Bacillus subtilis rpsO – Small ribosomal subunit protein uS15

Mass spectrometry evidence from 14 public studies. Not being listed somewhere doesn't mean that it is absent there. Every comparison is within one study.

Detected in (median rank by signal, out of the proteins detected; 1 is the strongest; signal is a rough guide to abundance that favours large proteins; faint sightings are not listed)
- cultured cells — no. 160 of 1700 (8 studies, middle half 89 to 250)
- pellicle biofilm — no. 260 of 2500 (1 study)
- spores and germinating cells — no. 710 of 1500 (1 study)
- spores — no. 800 of 1500 (2 studies, 640 to 960)

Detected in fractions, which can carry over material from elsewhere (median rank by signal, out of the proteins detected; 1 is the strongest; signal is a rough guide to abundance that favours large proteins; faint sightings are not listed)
- cultured cells, soluble fraction — no. 60 of 1700 (1 study)
- cultured cells, cytosol — no. 120 of 930 (2 studies, 95 to 140)

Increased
- cytosolic proteins of Bacillus subtilis 168 trp+ grown in Belitsky minimal medium; 1 mM diamide for 1 h vs untreated control: 2.2× (n=3)
- Bacillus subtilis PY79 cells with stop codons in rsbRA and rsbS and deletion of other stressosome components; 3% ethanol (60 min) vs untreated, in rsbRA/rsbS stop-codon strain: 1.8× (n=3)
- Bacillus subtilis cultures grown in LB medium at 37 °C; 60 min at 54 °C vs before heat shock, wild type: 1.8× (n=3)
- Bacillus subtilis cultures grown in LB medium at 37 °C; ymcA deletion vs wild type, before heat shock: 3.2× (n=3)

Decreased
- Bacillus subtilis 168 cells grown in LB; transition phase vs late exponential phase, wild type: 1.5× (n=4)
- pellicle biofilm of Bacillus subtilis NCIB 3610; 20 h vs 8 h of biofilm growth: 2.3× (n=3)